VDAC4, Mitochondrial outer membrane protein porin 4 in Oryza sativa

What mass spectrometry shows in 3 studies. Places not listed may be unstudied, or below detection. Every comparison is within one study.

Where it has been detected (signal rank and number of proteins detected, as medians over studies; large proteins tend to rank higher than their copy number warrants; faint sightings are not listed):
leaf; rank 640 of 2200 (2 studies, 490 to 800)
cultured cells; rank 670 of 1900 (1 study)
leaf (Oryza sativa with Magnaporthe oryzae); rank 1200 of 2300 (1 study)